Title: Dmel\CG9300 (LD21924p), Drosophila melanogaster

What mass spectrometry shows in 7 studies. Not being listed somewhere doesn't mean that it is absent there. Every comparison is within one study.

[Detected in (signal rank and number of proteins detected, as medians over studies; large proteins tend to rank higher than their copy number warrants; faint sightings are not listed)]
  prepupa — rank 3000 of 6900 (1 study)
  larva — rank 2900 of 5100 (2 studies, 2300 to 3500)
  testis — rank 4000 of 5700 (1 study)

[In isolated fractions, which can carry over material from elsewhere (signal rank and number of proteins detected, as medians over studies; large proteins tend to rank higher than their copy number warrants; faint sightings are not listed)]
  embryo, nuclear matrix — rank 270 of 1300 (1 study)
  Kc167 cells, nucleus — rank 720 of 3600 (1 study)
  embryo, nucleus — rank 800 of 3600 (1 study)

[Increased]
  P. entomophila infection (16 h) vs uninfected — dissected guts of adult female Drosophila melanogaster — 1.7× (n=5)